Os09g0339000 Os09g0339000 protein in Oryza sativa

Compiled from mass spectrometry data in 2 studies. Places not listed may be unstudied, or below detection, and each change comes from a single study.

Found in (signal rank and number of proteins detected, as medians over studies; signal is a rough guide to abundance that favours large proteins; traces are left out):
• shoot — #2300 of 4300 (1 study)
• shoot (Oryza sativa with Rhizoctonia solani) — #2400 of 4300 (1 study)
• leaf — #3700 of 6200 (1 study)